# gls2b – glutaminase 2 (liver, mitochondrial), Danio rerio [ENSDARP00000115549]

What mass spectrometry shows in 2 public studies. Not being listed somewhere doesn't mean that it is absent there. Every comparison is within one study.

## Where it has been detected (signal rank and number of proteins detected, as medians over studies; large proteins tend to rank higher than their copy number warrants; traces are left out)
* ventricle: #2100 of 5000 (1 study)
* sperm: #2200 of 4700 (1 study)
* atrium: #3700 of 5300 (1 study)